## Caenorhabditis elegans hil-2, Histone H1.2 [P15796]

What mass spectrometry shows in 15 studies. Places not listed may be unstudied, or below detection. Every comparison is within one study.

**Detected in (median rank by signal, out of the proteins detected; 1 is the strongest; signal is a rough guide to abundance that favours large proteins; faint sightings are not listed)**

- whole organism  no. 1500 of 4500 (4 studies, 550 to 2600)
- whole animal  no. 1800 of 5000 (3 studies, 1300 to 2100)
- gonad  no. 1500 of 2500 (1 study)
- whole body  no. 2100 of 5100 (5 studies, 1900 to 2400)
- L4 larva  no. 2300 of 6000 (1 study)
- young adult  no. 3400 of 5400 (1 study)

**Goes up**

- insoluble fraction of lysate from non-synchronized hsp-17 deletion Caenorhabditis elegans heated at 37 °C | added Hsp16.2 vs no added chaperone | 3.1x (n=4)
- whole adult Caenorhabditis elegans worms fed E. coli HT115 | adult day 12 vs adult day 2, both control RNAi | 1.6x (n=5)

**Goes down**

- insoluble fraction of lysate from non-synchronized hsp-17 deletion Caenorhabditis elegans heated at 37 °C | added Sip1 vs no added chaperone | 2.5x (n=4)
- whole adult C. elegans worms | day 5 vs day 1 of adulthood, wild type | 3.1x (n=4)
- whole adult Caenorhabditis elegans worms fed E. coli HT115 | tif-1A RNAi vs control RNAi at adult day 12 | 2.2x (n=5)